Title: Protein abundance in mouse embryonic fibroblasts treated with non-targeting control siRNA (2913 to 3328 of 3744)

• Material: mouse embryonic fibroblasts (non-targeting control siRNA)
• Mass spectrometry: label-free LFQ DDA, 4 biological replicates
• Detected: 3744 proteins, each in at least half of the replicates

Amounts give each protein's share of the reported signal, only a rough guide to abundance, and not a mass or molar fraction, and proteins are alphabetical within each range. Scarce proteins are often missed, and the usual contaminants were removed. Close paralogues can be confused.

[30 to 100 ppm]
• Aurka Aurora kinase A
• Carnmt1 Carnosine N-methyltransferase
• Cfap20 Cilia- and flagella-associated protein 20
• Cops7b COP9 signalosome complex subunit 7b
• Cth Cystathionine gamma-lyase
• Dhx29 ATP-dependent RNA helicase DHX29
• Dhx37 RNA helicase
• Hmbs Porphobilinogen deaminase
• Ints7 Integrator complex subunit 7
• Lrrc58 Leucine-rich repeat-containing protein 58
• Mmut Methylmalonyl-CoA mutase, mitochondrial
• Nt5dc2 5'-nucleotidase domain containing 2
• Rabggta Geranylgeranyl transferase type-2 subunit alpha
• Scyl2 SCY1-like protein 2
• Sh3bp1 SH3 domain-binding protein 1
• Tbcc Tubulin-specific chaperone C
• Zfp36l2 mRNA decay activator protein ZFP36L2
• Zwilch Protein zwilch homolog

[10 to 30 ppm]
• 5730455P16Rik Protein Njmu-R1
• Abcb7 Iron-sulfur clusters transporter ABCB7, mitochondrial
• Abcc1 Multidrug resistance-associated protein 1
• Abcf3 ATP-binding cassette sub-family F member 3
• Abhd6 Monoacylglycerol lipase ABHD6
• Abr/Bcr Active breakpoint cluster region-related protein
• Acot2/Acot1/Acot6/… Acyl-coenzyme A thioesterase 2, mitochondrial
• Acsl1 Long-chain-fatty-acid--CoA ligase 1
• Acy1 Aminoacylase-1
• Aftph Aftiphilin
• Agl Glycogen debranching enzyme
• Ago2 Protein argonaute-2
• Akt1 RAC-alpha serine/threonine-protein kinase
• Akt1s1 Proline-rich AKT1 substrate 1
• Aldh4a1 Delta-1-pyrroline-5-carboxylate dehydrogenase, mitochondrial
• Anapc4 Anaphase-promoting complex subunit 4
• Anapc5 Anaphase-promoting complex subunit 5
• Arhgef7 Rho guanine nucleotide exchange factor 7
• Arid1a AT-rich interactive domain-containing protein 1A
• Arid2 AT-rich interactive domain-containing protein 2
• Arln Sarcoplasmic/endoplasmic reticulum calcium ATPase regulator ARLN
• Armc6 Armadillo repeat-containing protein 6
• Armc8 Armadillo repeat-containing protein 8
• Asf1b/Asf1a Histone chaperone ASF1B
• Ate1 Arginyl-tRNA--protein transferase 1
• Atf7/Atf2 Cyclic AMP-dependent transcription factor ATF-7
• Atg7 Ubiquitin-like modifier-activating enzyme ATG7
• Atp6ap1 V-type proton ATPase subunit S1
• Aven Cell death regulator Aven
• Bcar1 Breast cancer anti-estrogen resistance protein 1
• Bles03 UPF0696 protein C11orf68 homolog
• Bpnt2 Golgi-resident adenosine 3',5'-bisphosphate 3'-phosphatase
• Brcc3 Lys-63-specific deubiquitinase BRCC36
• Bub1b Mitotic checkpoint serine/threonine-protein kinase BUB1 beta
• Bud23 18S rRNA (guanine-N(7))-methyltransferase
• Camk1 Calcium/calmodulin-dependent protein kinase type 1
• Casp6 Caspase-6
• Cavin3 Caveolae-associated protein 3
• Cbl E3 ubiquitin-protein ligase CBL
• Ccdc134 Coiled-coil domain-containing protein 134
• Ccnk Cyclin-K
• Cd2bp2 CD2 antigen cytoplasmic tail-binding protein 2
• Cd34 Hematopoietic progenitor cell antigen CD34
• Cdc20 Cell division cycle protein 20 homolog
• Cdc26 Anaphase-promoting complex subunit CDC26
• Cdc42bpb Serine/threonine-protein kinase MRCK beta
• Cdc42ep4 Cdc42 effector protein 4
• Cdk2ap1/Cdk2ap2 Cyclin-dependent kinase 2-associated protein 1
• Cdk5 Cyclin-dependent kinase 5
• Cdk6 Cyclin-dependent kinase 6
• Cdk7 Cyclin-dependent kinase 7
• Cdkn2aip CDKN2A-interacting protein
• Cdkn2b Cyclin-dependent kinase 4 inhibitor B
• Cds2 Phosphatidate cytidylyltransferase 2
• Cebpb CCAAT/enhancer-binding protein beta
• Cert1 Ceramide transfer protein
• Cetn3 Centrin-3
• Cfap36 Cilia- and flagella-associated protein 36
• Cgn Cingulin
• Chek1 Serine/threonine-protein kinase Chk1
• Chkb Choline/ethanolamine kinase
• Chm Rab proteins geranylgeranyltransferase component A 1
• Chmp1a Charged multivesicular body protein 1a
• Cmss1 Protein CMSS1
• Cnot10 CCR4-NOT transcription complex subunit 10
• Cnot11 CCR4-NOT transcription complex subunit 11
• Col12a1 Collagen alpha-1(XII) chain
• Col18a1 Collagen alpha-1(XVIII) chain
• Col4a2 Collagen alpha-2(IV) chain
• Col5a2 Collagen alpha-2(V) chain
• Colec12 Collectin-12
• Commd9 COMM domain-containing protein 9
• Copz2 Coatomer subunit zeta-2
• Creld1 Protein disulfide isomerase Creld1
• Crnkl1 Crooked neck-like protein 1
• Crot Peroxisomal carnitine O-octanoyltransferase
• Crtap Cartilage-associated protein
• Cryzl1 Quinone oxidoreductase-like protein 1
• Ctc1 CST complex subunit CTC1
• Ctdspl2 CTD small phosphatase-like protein 2
• Cttnbp2nl CTTNBP2 N-terminal-like protein
• Ctu2 Cytoplasmic tRNA 2-thiolation protein 2
• Cul4a Cullin-4A
• Cyb5r1 NADH-cytochrome b5 reductase 1
• Cyfip2 Cytoplasmic FMR1-interacting protein 2
• Dcp1a mRNA-decapping enzyme 1A
• Dcun1d5 DCN1-like protein 5
• Ddx41 Probable ATP-dependent RNA helicase DDX41
• Ddx54 ATP-dependent RNA helicase DDX54
• Decr2 Peroxisomal 2,4-dienoyl-CoA reductase [(3E)-enoyl-CoA-producing]
• Dhps Deoxyhypusine synthase
• Dhrs7b Dehydrogenase/reductase SDR family member 7B
• Dhx38 RNA helicase
• Diaph1 Protein diaphanous homolog 1
• Dido1 Death-inducer obliterator 1
• Dnaaf5 Dynein axonemal assembly factor 5
• Dnaja3 DnaJ homolog subfamily A member 3, mitochondrial
• Dnajb12 DnaJ homolog subfamily B member 12
• Dnajc11 DnaJ homolog subfamily C member 11
• DSCC1 Sister chromatid cohesion protein DCC1
• Dsn1 Kinetochore-associated protein DSN1 homolog
• Ect2 Protein ECT2
• Efl1 Elongation factor-like GTPase 1
• Ehbp1l1 EH domain-binding protein 1-like protein 1
• Ehmt1 Histone-lysine N-methyltransferase EHMT1
• Ep300 Histone acetyltransferase p300
• Eps15 Epidermal growth factor receptor substrate 15
• Exoc7 Exocyst complex component 7
• Exosc7 Exosome complex exonuclease RRP42
• Fabp3 Fatty acid-binding protein, heart
• Fam3c Protein FAM3C
• Fam83h Protein FAM83H
• Fam91a1 Protein FAM91A1
• Fastkd5 FAST kinase domain-containing protein 5, mitochondrial
• Fbxo30 F-box only protein 30
• Fbxo6 F-box only protein 6
• Fdft1 Squalene synthase
• Fech Ferrochelatase, mitochondrial
• Fhip2a FHF complex subunit HOOK interacting protein 2A
• Fhl1 Four and a half LIM domains protein 1
• Fnbp1 Formin-binding protein 1
• Fosl1 Fos-related antigen 1
• Fpgs Folylpolyglutamate synthase, mitochondrial
• Fxn Frataxin, mitochondrial
• Galk2 N-acetylgalactosamine kinase
• Gamt Guanidinoacetate N-methyltransferase
• Gemin4 Gem (Nuclear organelle) associated protein 4
• Gins4 DNA replication complex GINS protein SLD5
• Git2 ARF GTPase-activating protein GIT2
• Glb1 Beta-galactosidase
• Gm21992 RNA-binding protein 14
• Gm2a Ganglioside GM2 activator
• Gmppa Mannose-1-phosphate guanylyltransferase regulatory subunit alpha
• Gna13 Guanine nucleotide-binding protein subunit alpha-13
• Golga3 Golgin subfamily A member 3
• Golim4 Golgi integral membrane protein 4
• Gpkow G-patch domain and KOW motifs-containing protein
• Gpn1 GPN-loop GTPase 1
• Gprc5a Retinoic acid-induced protein 3
• Gpsm1 G-protein-signaling modulator 1
• Grcc10 Protein C10
• Gsdme Gasdermin-E
• Gstt3 Glutathione S-transferase theta-3
• Gtf2e2 General transcription factor IIE subunit 2
• Gtf3c2 General transcription factor 3C polypeptide 2
• Gtf3c5 General transcription factor 3C polypeptide 5
• Gtse1 G2 and S phase-expressed protein 1
• Guk1 Guanylate kinase
• Gusb Beta-glucuronidase
• H6pd GDH/6PGL endoplasmic bifunctional protein
• Haus5 HAUS augmin-like complex subunit 5
• Haus6 HAUS augmin-like complex, subunit 6
• Haus7 HAUS augmin-like complex subunit 7
• Hbs1l HBS1-like protein
• Heatr6 HEAT repeat-containing protein 6
• Hirip3 HIRA-interacting protein 3
• Homer3 Homer protein homolog 3
• Hpf1 Histone PARylation factor 1
• Hsd17b11 Estradiol 17-beta-dehydrogenase 11
• Hspbap1 HSPB1-associated protein 1
• Htra2 Serine protease HTRA2, mitochondrial
• Htt Huntingtin
• Ifi35 Interferon-induced 35 kDa protein homolog
• Il6st Interleukin-6 receptor subunit beta
• Ilvbl 2-hydroxyacyl-CoA lyase 2
• Ints11 Integrator complex subunit 11
• Ints12 Integrator complex subunit 12
• IntS13 Integrator complex subunit 13
• Ireb2 Iron-responsive element-binding protein 2
• Itm2b Integral membrane protein 2B
• Kat7 Histone acetyltransferase KAT7
• Keap1 Kelch-like ECH-associated protein 1
• Kif1b Kinesin-like protein KIF1B
• Kirrel1 Kin of IRRE-like protein 1
• Kri1 Protein KRI1 homolog
• Lactb2 Endoribonuclease LACTB2
• Larp4b La-related protein 4B
• Llgl1 Lethal(2) giant larvae protein homolog 1
• Lrch3 DISP complex protein LRCH3
• LRWD1 Leucine-rich repeat and WD repeat-containing protein 1
• Ltn1 E3 ubiquitin-protein ligase listerin
• Maff Transcription factor MafF
• Map1a Microtubule-associated protein 1A
• Map6 Microtubule-associated protein 6
• Mboat7 Membrane-bound acylglycerophosphatidylinositol O-acyltransferase MBOAT7
• Mcl1 Induced myeloid leukemia cell differentiation protein Mcl-1 homolog
• Mcm10 Protein MCM10 homolog
• Mcrip1 Mapk-regulated corepressor-interacting protein 1
• Mcts1/Mcts2 Malignant T-cell-amplified sequence 1
• Mdp1 Magnesium-dependent phosphatase 1
• Mea1 Male-enhanced antigen 1
• Med15 Mediator of RNA polymerase II transcription subunit 15
• Mepce 7SK snRNA methylphosphate capping enzyme
• Micall2 MICAL-like protein 2
• Micu2 Calcium uptake protein 2, mitochondrial
• Mkln1 Muskelin
• Mlf2 Myeloid leukemia factor 2
• Mon2 Protein MON2 homolog
• Morc2a ATPase MORC2A
• Mospd2 Motile sperm domain-containing protein 2
• Mpc2 Mitochondrial pyruvate carrier 2
• Mpdu1 Mannose-P-dolichol utilization defect 1 protein
• Mrpl13 Large ribosomal subunit protein uL13m
• Mrpl15 Large ribosomal subunit protein uL15m
• Mrpl18 Large ribosomal subunit protein uL18m
• Mrpl20 Large ribosomal subunit protein bL20m
• Mrpl21 Large ribosomal subunit protein bL21m
• Mrpl22 Large ribosomal subunit protein uL22m
• Mrpl23 Large ribosomal subunit protein uL23m
• Mrpl3 Large ribosomal subunit protein uL3m
• Mrpl38 Large ribosomal subunit protein mL38
• Mrpl41 Large ribosomal subunit protein mL41
• Mrpl43 Large ribosomal subunit protein mL43
• Mrpl44 Large ribosomal subunit protein mL44
• Mrpl46 Large ribosomal subunit protein mL46
• Mrpl54 Large ribosomal subunit protein mL54
• Mrps30 Large ribosomal subunit protein mL65
• Mta3 Metastasis-associated protein MTA3
• Mtfr1l Mitochondrial fission regulator 1-like
• Mtmr2 Phosphatidylinositol-3,5-bisphosphate 3-phosphatase MTMR2
• Mtor Serine/threonine-protein kinase mTOR
• Myl9 Myosin regulatory light polypeptide 9
• Myo9b Unconventional myosin-IXb
• Naga Alpha-N-acetylgalactosaminidase
• Napg Gamma-soluble NSF attachment protein
• Ncbp3 Nuclear cap-binding protein subunit 3
• Ndc80 Kinetochore protein NDC80 homolog
• Ndel1/Nde1 Nuclear distribution protein nudE-like 1
• Ndufa11 NADH dehydrogenase [ubiquinone] 1 alpha subcomplex subunit 11
• Nedd1 Protein NEDD1
• Nek7 Serine/threonine-protein kinase Nek7
• Nemf Ribosome quality control complex subunit NEMF
• Nfkb1 Nuclear factor NF-kappa-B p105 subunit
• Nfya Nuclear transcription factor Y subunit alpha
• Niban1 Protein Niban 1
• Nipbl Nipped-B-like protein
• Nipsnap3b Protein NipSnap homolog 3B
• Nit2 Omega-amidase NIT2
• Nle1 Notchless protein homolog 1
• Nmi N-myc-interactor
• Noc3l Nucleolar complex protein 3 homolog
• Nol12 Nucleolar protein 12
• Nol9 Polynucleotide 5'-hydroxyl-kinase NOL9
• Nop53 Ribosome biogenesis protein NOP53
• Notch2 Neurogenic locus notch homolog protein 2
• Nqo2 Ribosyldihydronicotinamide dehydrogenase [quinone]
• Nr2f2 COUP transcription factor 2
• Nucb2 Nucleobindin-2
• Os9 Protein OS-9
• Osbpl8 Oxysterol-binding protein-related protein 8
• Osbpl9 Oxysterol-binding protein-related protein 9
• Osgep tRNA N6-adenosine threonylcarbamoyltransferase
• Otud7b OTU domain-containing protein 7B
• Pakap PALM2-AKAP2 fusion protein
• Pam16 Mitochondrial import inner membrane translocase subunit TIM16
• Papss2 Bifunctional 3'-phosphoadenosine 5'-phosphosulfate synthase 2
• Parg Poly(ADP-ribose) glycohydrolase
• Pbxip1 Pre-B-cell leukemia transcription factor-interacting protein 1
• Pcbp3 Poly(rC)-binding protein 3
• Pcid2 PCI domain-containing protein 2
• Pcnt Pericentrin
• Pdcl Phosducin-like protein
• Pdhx Pyruvate dehydrogenase protein X component, mitochondrial
• Pdlim2 PDZ and LIM domain protein 2
• Pdpk1 3-phosphoinositide-dependent protein kinase 1
• Pdxp Chronophin
• Phc2 Polyhomeotic-like protein 2
• Phf3 PHD finger protein 3
• Pigs GPI-anchor transamidase component PIGS
• Pmf1 Polyamine-modulated factor 1
• Pofut2 GDP-fucose protein O-fucosyltransferase 2
• Pogz Pogo transposable element with ZNF domain
• Polr1e DNA-directed RNA polymerase I subunit RPA49
• Polr2l DNA-directed RNA polymerases I, II, and III subunit RPABC5
• Pon3 Serum paraoxonase/lactonase 3
• Ppa2 Inorganic pyrophosphatase 2, mitochondrial
• Ppil2 RING-type E3 ubiquitin-protein ligase PPIL2
• Ppp1r12c Protein phosphatase 1 regulatory subunit 12C
• Ppp1r9b Neurabin-2
• Ppt1 Palmitoyl-protein thioesterase 1
• Ppwd1 Peptidylprolyl isomerase domain and WD repeat-containing protein 1
• Prkacb cAMP-dependent protein kinase catalytic subunit beta
• Prkcd Protein kinase C delta type
• Prkra Interferon-inducible double-stranded RNA-dependent protein kinase activator A
• Prmt3 Protein arginine N-methyltransferase 3
• Prp4k Serine/threonine-protein kinase PRP4 homolog
• Ptbp2 Polypyrimidine tract-binding protein 2
• Pygo2 Pygopus 2
• Qtrt1 Queuine tRNA-ribosyltransferase catalytic subunit 1
• Qtrt2 Queuine tRNA-ribosyltransferase accessory subunit 2
• Rab11fip1 Rab11 family-interacting protein 1
• Rab12 Ras-related protein Rab-12
• Rab23 Ras-related protein Rab-23
• Rabep1 Rab GTPase-binding effector protein 1
• Rabep2 Rab GTPase-binding effector protein 2
• Rabl6 Rab-like protein 6
• Rad51 DNA repair protein RAD51 homolog 1
• Rap2b Ras-related protein Rap-2b
• Rap2c Ras-related protein Rap-2c
• Raph1 Ras association (RalGDS/AF-6) and pleckstrin homology domains 1
• Rasa1 Ras GTPase-activating protein 1
• Rbbp6 E3 ubiquitin-protein ligase RBBP6
• Rbfox2/Rbfox3 RNA binding protein fox-1 homolog 2
• Rbm27 RNA-binding protein 27
• Rcor1 REST corepressor 1
• Rel Proto-oncogene c-Rel
• Reps1 RalBP1-associated Eps domain-containing protein 1
• Retreg3 Reticulophagy regulator 3
• Rexo4 RNA exonuclease 4
• Rfk Riboflavin kinase
• Rhot2 Mitochondrial Rho GTPase 2
• Ric8a Chaperone Ric-8A
• Rin1 Ras and Rab interactor 1
• Ripk1 Receptor-interacting serine/threonine-protein kinase 1
• Ripor1 Rho family-interacting cell polarization regulator 1
• Rnf114 E3 ubiquitin-protein ligase RNF114
• Rprd2 Regulation of nuclear pre-mRNA domain-containing protein 2
• Rragc/Rragd Ras-related GTP-binding protein C
• Rras Ras-related protein R-Ras
• Rtf2 Replication termination factor 2
• Rufy1 RUN and FYVE domain-containing protein 1
• Rwdd4 RWD domain-containing protein 4
• Sbno1 Protein strawberry notch homolog 1
• Scaf8 SR-related and CTD-associated factor 8
• Scarb2 Lysosome membrane protein 2
• Sccpdh Saccharopine dehydrogenase-like oxidoreductase
• Scrn2 Secernin-2
• Sec24a Protein transport protein Sec24A
• Septin6 Septin-6
• Setd3 Actin-histidine N-methyltransferase
• Shc1 SHC-transforming protein 1
• Shcbp1 SHC SH2 domain-binding protein 1
• Sik3 Serine/threonine-protein kinase SIK3
• Skic2 Superkiller complex protein 2
• Slain2 SLAIN motif-containing protein 2
• Slc27a4 Long-chain fatty acid transport protein 4
• Slfn9 Schlafen family member 9
• Slu7 Pre-mRNA-splicing factor SLU7
• Slx9 Ribosome biogenesis protein SLX9 homolog
• Smc6 Structural maintenance of chromosomes protein 6
• Snapin SNARE-associated protein Snapin
• Snta1 Alpha-1-syntrophin
• Snx7 Sorting nexin-7
• Sqle Squalene monooxygenase
• Ss18 Protein SSXT
• Stat1 Signal transducer and activator of transcription 1
• Stat5a/Stat5b Signal transducer and activator of transcription 5A
• Steep1 STING ER exit protein
• Stim2 Stromal interaction molecule 2
• Ston1 Stonin-1
• Stx6 Syntaxin-6
• Supv3l1 ATP-dependent RNA helicase SUPV3L1, mitochondrial
• Surf6 Surfeit locus protein 6
• Syf2 Pre-mRNA-splicing factor SYF2
• Tab1 TGF-beta-activated kinase 1 and MAP3K7-binding protein 1
• Taf6 Transcription initiation factor TFIID subunit 6
• Tarbp2 RISC-loading complex subunit TARBP2
• Tbc1d8b TBC1 domain family member 8B
• Tbk1 Serine/threonine-protein kinase TBK1
• Tex10 Testis-expressed protein 10
• Tex30 Testis-expressed protein 30
• Tfip11 Tuftelin-interacting protein 11
• Thy1 Thy-1 membrane glycoprotein
• Tmed4 Transmembrane emp24 domain-containing protein 4
• Toe1 Target of EGR1 protein 1
• Tp53bp1 TP53-binding protein 1
• Tpbg Trophoblast glycoprotein
• Tpd52l1 Tumor protein D53
• Tprkb EKC/KEOPS complex subunit Tprkb
• Trim16 Tripartite motif-containing protein 16
• Trio Triple functional domain protein
• Triobp TRIO and F-actin-binding protein
• Trip10 Cdc42-interacting protein 4
• Trmt6 tRNA (adenine(58)-N(1))-methyltransferase non-catalytic subunit TRM6
• Tsc22d4 TSC22 domain family protein 4
• Ttc4 Tetratricopeptide repeat protein 4
• Uba5 Ubiquitin-like modifier-activating enzyme 5
• Ube2q1 Ubiquitin-conjugating enzyme E2 Q1
• Ubr5 E3 ubiquitin-protein ligase UBR5
• Vac14 Protein VAC14 homolog
• Vps26c Vacuolar protein sorting-associated protein 26C
• Vps36 Vacuolar protein-sorting-associated protein 36
• Vps53 Vacuolar protein sorting-associated protein 53 homolog
• Wapl Wings apart-like protein homolog
• Washc3 WASH complex subunit 3
• Washc4 WASH complex subunit 4
• Wasl Actin nucleation-promoting factor WASL
• Wdr11 WD repeat-containing protein 11
• Wdr55 WD repeat-containing protein 55
• Wdr74 WD repeat-containing protein 74
• Wrnip1 ATPase WRNIP1
• Xrcc5 X-ray repair cross-complementing protein 5
• Zbtb7a Zinc finger and BTB domain-containing protein 7A
• Zc3h7b Zinc finger CCCH type containing 7B
• Zc3hc1 Zinc finger C3HC-type protein 1
• Znf385a Zinc finger protein 385A
• Znf512 Zinc finger protein 512
• Znf598 E3 ubiquitin-protein ligase ZNF598